CNIH3, Protein cornichon homolog 3, Homo sapiens [Q8TBE1]

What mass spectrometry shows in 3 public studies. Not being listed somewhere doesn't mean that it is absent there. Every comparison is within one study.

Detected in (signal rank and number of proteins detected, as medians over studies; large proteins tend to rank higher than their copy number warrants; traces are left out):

- THP-1 macrophages [no. 3900 of 5600 (1 study)]
- HT-1080 cells [no. 6000 of 8900 (1 study)]

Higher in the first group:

- PMA-differentiated human THP-1 macrophages vs human THP-1 cells; PMA-differentiated M0 macrophages vs undifferentiated THP-1 monocytes: quantified only in M0 (n=3)

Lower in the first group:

- human induced pluripotent stem cells 201B7 vs human dermal fibroblasts HDF1388 in culture; iPSC 201B7 vs parental dermal fibroblasts: quantified only in Fibroblasts (n=3)